Ras-related protein Rab-2A (Rab2a) in Mus musculus (entries 1 to 246 of 492)

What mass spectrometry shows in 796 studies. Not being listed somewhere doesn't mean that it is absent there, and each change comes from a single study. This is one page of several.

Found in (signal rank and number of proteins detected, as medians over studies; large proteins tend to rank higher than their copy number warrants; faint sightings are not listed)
- sperm | rank 130 of 4200 (3 studies, 76 to 140)
- germinal vesicle oocytes | rank 140 of 3800 (2 studies, 130 to 150)
- tenocytes | rank 210 of 6200 (1 study)
- mixed forebrain culture | rank 160 of 3300 (1 study)
- pancreatic islets | rank 180 of 4100 (6 studies, 48 to 370)
- lung adenocarcinoma cells | rank 210 of 5500 (1 study)
- hippocampal CA pyramidal cell layer | rank 180 of 3800 (1 study)
- metaphase II oocytes | rank 120 of 1600 (1 study)
- frontal cortex | rank 200 of 4200 (3 studies, 160 to 340)
- brainstem | rank 230 of 5000 (2 studies, 180 to 280)
- liver-recruited macrophages | rank 220 of 4600 (1 study)
- round spermatids | rank 260 of 6100 (2 studies, 230 to 280)
- 4-cell embryo | rank 150 of 2000 (3 studies, 120 to 530)
- 2-cell embryo | rank 150 of 1800 (2 studies, 120 to 180)
- 1-cell embryo | rank 150 of 2000 (2 studies, 120 to 190)
- colon epithelium (Mus musculus with Citrobacter rodentium) | rank 290 of 6300 (1 study)
- hepatoma cells | rank 340 of 8600 (1 study)
- hippocampal graft (Homo sapiens with Mus musculus) | rank 320 of 7600 (1 study)
- 8-cell embryo | rank 180 of 2400 (3 studies, 160 to 650)
- corpus callosum | rank 270 of 5100 (2 studies, 220 to 320)
- Paneth cells (Mus musculus with Salmonella enterica) | rank 260 of 4600 (1 study)
- dentate gyrus granule cell layer | rank 240 of 3700 (1 study)
- pancreatic cancer organoids | rank 280 of 5100 (1 study)
- spinal cord stem cell cultures | rank 280 of 4900 (1 study)
- Paneth cells | rank 280 of 4600 (1 study)
- primary neurons | rank 300 of 5000 (2 studies, 280 to 320)
- cultured microglia | rank 360 of 7000 (1 study)
- MII oocytes | rank 270 of 3800 (4 studies, 160 to 590)
- intestinal epithelial cells | rank 380 of 7300 (1 study)
- gastric epithelial cells | rank 320 of 4400 (1 study)
- dorsal root ganglion macrophages | rank 210 of 1900 (1 study)
- MIN6 cells | rank 360 of 5600 (2 studies, 240 to 480)
- hippocampus | rank 320 of 4100 (46 studies, middle half 260 to 410)
- lung neutrophils | rank 320 of 4200 (1 study)
- splenic red pulp macrophages | rank 410 of 6400 (1 study)
- cultured hippocampal neurons | rank 340 of 4400 (1 study)
- Y1 cells | rank 300 of 3400 (1 study)
- cortical cultures (Mus musculus with Human alphaherpesvirus 1) | rank 330 of 4100 (1 study)
- hematopoietic progenitor cells | rank 420 of 6600 (1 study)
- C2C12 cells | rank 400 of 6100 (2 studies, 330 to 480)
- spinal cord macrophages | rank 480 of 8400 (1 study)
- calvarial osteoblasts | rank 370 of 4800 (1 study)
- liver sinusoidal endothelial cells | rank 440 of 6500 (1 study)
- colon epithelial cells | rank 420 of 5800 (4 studies, 200 to 1500)
- bone marrow inflammatory monocytes | rank 460 of 6700 (1 study)
- oocytes | rank 250 of 2000 (8 studies, middle half 220 to 320)
- late 2-cell embryo | rank 410 of 5200 (2 studies, 200 to 610)
- peritoneal macrophages | rank 460 of 6800 (1 study)
- morula | rank 330 of 3300 (3 studies, 210 to 850)
- astrocytes | rank 470 of 6800 (2 studies, 440 to 500)
- medial forebrain bundle | rank 220 of 1500 (1 study)
- cortex | rank 290 of 2500 (5 studies, 140 to 420)
- nucleus accumbens | rank 230 of 1500 (3 studies, 210 to 370)
- gonadal white adipocytes | rank 510 of 7600 (1 study)
- cerebral cortex | rank 400 of 4500 (15 studies, middle half 330 to 530)
- neural retina | rank 470 of 6200 (2 studies, 240 to 700)
- hippocampal neurons | rank 530 of 8000 (1 study)
- circle of Willis | rank 380 of 4000 (1 study)
- Hepa 1-6 cells | rank 470 of 6100 (2 studies, 360 to 580)
- ventral mesencephalon | rank 230 of 1500 (1 study)
- superior mesenteric artery | rank 300 of 2400 (1 study)
- cortical neurons | rank 420 of 4700 (7 studies, 380 to 750)
- sciatic nerve | rank 460 of 5500 (6 studies, 350 to 1100)
- cerebellum | rank 380 of 3600 (9 studies, middle half 320 to 470)
- prefrontal cortex | rank 470 of 5600 (4 studies, 370 to 3100)
- pancreas | rank 440 of 4800 (4 studies, 370 to 460)
- small cell lung cancer cells | rank 480 of 5700 (1 study)
- testis | rank 470 of 5500 (8 studies, middle half 270 to 640)
- large intestine | rank 540 of 7300 (1 study)
- monocytic MDSCs | rank 280 of 1900 (1 study)
- Hoxb8-derived neutrophils | rank 400 of 3900 (1 study)
- late 1-cell embryo | rank 470 of 5200 (2 studies, 220 to 720)
- full-grown oocytes | rank 370 of 3200 (2 studies, 310 to 420)
- pulmonary artery smooth muscle cells | rank 310 of 2200 (1 study)
- cortical cultures | rank 430 of 4200 (1 study)
- brain | rank 440 of 4400 (44 studies, middle half 330 to 670)
- kidney glomerulus | rank 620 of 8800 (1 study)
- cortical thymic epithelial cells | rank 360 of 2900 (1 study)
- glomerular endothelial cells | rank 420 of 4000 (1 study)
- intestinal crypt (Paneth cell-enriched) | rank 220 of 1000 (1 study)
- spinal cord | rank 400 of 3400 (4 studies, 220 to 460)
- alveolar macrophages | rank 450 of 4000 (1 study)
- striatum | rank 510 of 5100 (9 studies, middle half 370 to 540)
- bone marrow myeloid cells | rank 120 of 300 (1 study)
- sublingual gland | rank 450 of 3900 (1 study)
- kidney medullary cells | rank 470 of 4200 (1 study)
- dentate gyrus | rank 500 of 4700 (1 study)
- thalamus | rank 520 of 5200 (2 studies, 270 to 770)
- caudate putamen | rank 280 of 1500 (1 study)
- medial prefrontal cortex | rank 360 of 2400 (1 study)
- nucleus pulposus | rank 480 of 4300 (1 study)
- stomach | rank 650 of 7700 (3 studies, 620 to 730)
- cortico-hippocampal neurons | rank 460 of 3800 (1 study)
- submandibular gland | rank 460 of 3900 (1 study)
- cardiac endothelial cells | rank 340 of 2100 (1 study)
- microglia | rank 580 of 6000 (9 studies, middle half 480 to 620)
- ventral tegmental area | rank 420 of 3200 (1 study)
- cardiac outflow tract | rank 590 of 6200 (1 study)
- embryonic fibroblasts | rank 560 of 5500 (23 studies, middle half 450 to 880)
- prostate | rank 420 of 3100 (2 studies, 360 to 480)
- inhibitory forebrain neurons | rank 460 of 3800 (1 study)
- hypothalamus | rank 480 of 3900 (9 studies, middle half 370 to 980)
- bone marrow-derived dendritic cells (Mus musculus with Murine coronavirus) | rank 380 of 2600 (1 study)
- bEnd.3 cells | rank 560 of 5300 (2 studies, 410 to 710)
- natural killer cells | rank 520 of 4600 (2 studies, 330 to 710)
- midbrain | rank 550 of 5100 (1 study)
- lens fiber cells | rank 370 of 2300 (1 study)
- hippocampal slice culture | rank 330 of 1800 (1 study)
- brain endothelial cells | rank 430 of 3100 (5 studies, 260 to 540)
- IMG microglial cells | rank 690 of 7700 (2 studies, 600 to 780)
- macrophages | rank 580 of 5500 (2 studies, 370 to 790)
- suprachiasmatic nucleus | rank 310 of 1500 (1 study)
- seminal vesicle | rank 190 of 560 (1 study)
- liver endothelial cells | rank 520 of 4100 (1 study)
- periodontal ligament | rank 180 of 500 (1 study)
- pericytes | rank 590 of 5000 (1 study)
- bone marrow-derived dendritic cells | rank 450 of 2900 (2 studies, 420 to 480)
- mast cells | rank 680 of 6600 (1 study)
- blood myeloid cells | rank 650 of 6000 (1 study)
- neuroblastoma tumor | rank 770 of 8200 (2 studies, 760 to 780)
- distal colon | rank 660 of 6000 (1 study)
- fibroblasts | rank 680 of 6400 (2 studies, 600 to 760)
- right atrium | rank 640 of 5500 (2 studies, 550 to 720)
- dorsal root ganglion | rank 760 of 7900 (3 studies, 450 to 790)
- MEF cells | rank 620 of 5100 (1 study)
- gonadal adipose tissue | rank 700 of 6400 (1 study)
- γδT17 cells | rank 680 of 6100 (1 study)
- lung tumor | rank 620 of 5000 (2 studies, 580 to 650)
- left atrium | rank 640 of 5300 (2 studies, 580 to 700)
- subcutaneous white adipose tissue | rank 690 of 6100 (3 studies, 580 to 960)
- Hoxb8-derived macrophages | rank 640 of 5100 (2 studies, 390 to 890)
- forepaw | rank 530 of 3500 (1 study)
- small intestine | rank 700 of 6000 (2 studies, 660 to 740)
- proximal colon | rank 700 of 5900 (1 study)
- fetal liver HSPCs | rank 560 of 3800 (1 study)
- adipose tissue | rank 740 of 6500 (1 study)
- GT1-7 cells | rank 560 of 3700 (1 study)
- retina | rank 510 of 3100 (15 studies, middle half 420 to 650)
- bone marrow neutrophils | rank 460 of 2500 (2 studies, 440 to 480)
- thoracic aorta | rank 610 of 4400 (2 studies, 450 to 770)
- embryo | rank 680 of 5400 (2 studies, 450 to 910)
- CLU177 cells | rank 600 of 4100 (1 study)
- head | rank 710 of 5800 (1 study)
- colon | rank 570 of 3700 (10 studies, middle half 500 to 700)
- forebrain | rank 820 of 7600 (1 study)
- small intestine epithelium | rank 620 of 4200 (2 studies, 550 to 690)
- cortical GFP-negative cells | rank 610 of 3900 (2 studies, 400 to 820)
- granulosa cells | rank 550 of 3200 (1 study)
- mesangial cells | rank 580 of 3500 (1 study)
- C2C12 myotubes | rank 610 of 3800 (3 studies, 400 to 710)
- lens | rank 550 of 3100 (2 studies, 480 to 630)
- peritoneal mast cells | rank 690 of 4700 (1 study)
- intestinal smooth muscle | rank 310 of 960 (1 study)
- leukemia stem cells | rank 790 of 6100 (2 studies, 780 to 790)
- NIH-3T3 cells | rank 680 of 4600 (8 studies, middle half 500 to 1200)
- tear fluid | rank 370 of 1300 (2 studies, 310 to 430)
- neural progenitor cells | rank 660 of 4000 (2 studies, 420 to 900)
- lung | rank 790 of 5700 (18 studies, middle half 680 to 890)
- embryonic cerebral cortex | rank 820 of 6200 (2 studies, 800 to 840)
- spleen B cells | rank 810 of 5900 (2 studies, 790 to 830)
- Hoxb8-FL cells | rank 540 of 2600 (1 study)
- NSC-34 cells | rank 840 of 6300 (1 study)
- spermatocytes | rank 880 of 7000 (1 study)
- gastrocnemius muscle | rank 590 of 3100 (6 studies, 460 to 920)
- E0771 cells | rank 820 of 6000 (1 study)
- extensor digitorum longus muscle | rank 620 of 3400 (2 studies, 580 to 670)
- LM3 cells | rank 820 of 5800 (1 study)
- bone marrow-derived macrophages | rank 640 of 3600 (11 studies, middle half 510 to 950)
- pancreatic cancer cells | rank 920 of 7100 (1 study)
- lung fibroblasts | rank 920 of 7100 (1 study)
- ovary | rank 910 of 6900 (2 studies)
- cytotoxic T cells | rank 890 of 6600 (5 studies, 790 to 1200)
- T cells | rank 860 of 6100 (3 studies, 840 to 890)
- intestinal villus | rank 350 of 1000 (1 study)
- CD8+ T cells | rank 910 of 6700 (11 studies, middle half 780 to 1100)
- NCU10K cells | rank 660 of 3600 (1 study)
- MutuDC cells | rank 900 of 6400 (1 study)
- cortical astrocytes | rank 700 of 3900 (2 studies, 510 to 880)
- right ventricle | rank 780 of 4800 (4 studies, 540 to 1200)
- iKras PDAC cells | rank 810 of 5100 (1 study)
- brown adipose tissue | rank 770 of 4600 (9 studies, middle half 680 to 830)
- spleen | rank 900 of 6300 (12 studies, middle half 690 to 1200)
- activated T cells | rank 540 of 2300 (1 study)
- cardiomyocytes | rank 710 of 3900 (2 studies, 320 to 1100)
- Purkinje cells | rank 590 of 2600 (1 study)
- mini-oocytes | rank 890 of 6000 (1 study)
- lymph node T cells | rank 960 of 7000 (1 study)
- skin | rank 610 of 2700 (3 studies, 570 to 770)
- activated B cells | rank 1000 of 7800 (2 studies, 900 to 1200)
- diaphragm | rank 920 of 6100 (1 study)
- blastocyst | rank 780 of 4400 (3 studies, 440 to 1400)
- alveolar type 2 cells | rank 720 of 3700 (1 study)
- aortic root | rank 580 of 2400 (1 study)
- immortalized macrophages | rank 840 of 4900 (1 study)
- epididymal white adipose tissue | rank 820 of 4800 (5 studies, 410 to 1400)
- triceps brachii muscle | rank 540 of 2000 (1 study)
- somites | rank 1000 of 7500 (1 study)
- osteoclasts | rank 710 of 3400 (1 study)
- Neuro-2a cells | rank 720 of 3500 (3 studies, 360 to 940)
- cecal submucosal edema | rank 550 of 2100 (1 study)
- lineage-negative bone marrow cells | rank 770 of 4000 (1 study)
- ileum | rank 490 of 1600 (3 studies, 460 to 790)
- peripheral nerve | rank 660 of 2900 (1 study)
- preosteoclasts | rank 920 of 5600 (1 study)
- back skin | rank 740 of 3600 (1 study)
- lacrimal gland | rank 470 of 1500 (1 study)
- left ventricle | rank 850 of 4700 (6 studies, 570 to 1600)
- bone marrow | rank 830 of 4400 (4 studies, 550 to 1200)
- AML cells | rank 930 of 5600 (1 study)
- cone photoreceptors | rank 420 of 1100 (1 study)
- skeletal muscle | rank 730 of 3500 (12 studies, middle half 590 to 1100)
- hepatocellular carcinoma tumor | rank 410 of 1100 (1 study)
- intestinal organoids | rank 840 of 4600 (3 studies, 580 to 1000)
- TtT/GF cells | rank 560 of 2000 (1 study)
- T-cell blasts | rank 820 of 4100 (1 study)
- aorta | rank 670 of 2800 (6 studies, 570 to 980)
- primary myoblasts | rank 910 of 5000 (2 studies, 580 to 1200)
- neocortex | rank 920 of 5100 (1 study)
- BV-2 cells | rank 1000 of 6200 (3 studies, 610 to 1100)
- cancer-associated fibroblasts | rank 950 of 5500 (1 study)
- Hoxb8 progenitor cells | rank 890 of 4800 (1 study)
- spermatogonia | rank 990 of 5900 (2 studies, 880 to 1100)
- thymus | rank 1200 of 7800 (3 studies, 610 to 1200)
- anterior presomitic mesoderm | rank 1100 of 7500 (1 study)
- RAW264.7 cells | rank 810 of 3800 (4 studies, 530 to 1100)
- kidney | rank 940 of 5100 (26 studies, middle half 690 to 1200)
- peritoneal exudate cells | rank 910 of 4700 (1 study)
- KP-1 cells | rank 800 of 3600 (1 study)
- bone marrow monocytes | rank 850 of 4100 (1 study)
- lung tumor-derived cells | rank 570 of 1800 (1 study)
- activated splenocytes | rank 960 of 5000 (1 study)
- tibialis anterior muscle | rank 600 of 2000 (3 studies, 410 to 790)
- B16 cells | rank 1000 of 5600 (1 study)
- posterior presomitic mesoderm | rank 1200 of 7400 (1 study)
- olfactory bulb | rank 820 of 3600 (3 studies, 250 to 2300)
- KPK cells | rank 820 of 3700 (1 study)
- muscle | rank 820 of 3500 (2 studies, 640 to 1000)
- colon (Mus musculus with Citrobacter rodentium) | rank 950 of 4700 (1 study)
- hematopoietic stem cells | rank 550 of 1500 (3 studies, 300 to 1000)
- glomerulus | rank 900 of 4100 (4 studies, 390 to 1900)
- muscle satellite cells | rank 730 of 2700 (1 study)
- cornea | rank 480 of 1100 (1 study)
- jejunum | rank 960 of 4500 (4 studies, 310 to 1100)
- Pfa1 cells | rank 910 of 4100 (1 study)
- marginal zone B cells | rank 1000 of 4900 (1 study)
- splenic marginal zone B cells | rank 1000 of 4900 (1 study)